Hydrolase, metal-dependent (BT_1367) in Bacteroides thetaiotaomicron [Q8A807]

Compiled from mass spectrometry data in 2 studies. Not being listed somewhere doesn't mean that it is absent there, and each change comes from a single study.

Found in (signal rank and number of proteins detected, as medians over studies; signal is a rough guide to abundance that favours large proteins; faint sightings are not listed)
- cultured cells (Bacteroides thetaiotaomicron with Agathobacter rectalis) [no. 1200 of 2000 (1 study)]
- cultured cells [no. 1200 of 2000 (1 study)]

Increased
- BT1221 (G6PDH) deletion vs wild type — whole cells of Bacteroides thetaiotaomicron VPI-5482 — 2.5× (n=6)
- rokA (glucokinase) deletion vs wild type — whole cells of Bacteroides thetaiotaomicron VPI-5482 — 2.5× (n=5)

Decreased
- ppGpp0 in rokA deletion vs rokA deletion alone — whole cells of Bacteroides thetaiotaomicron VPI-5482 — 1.8× (n=5)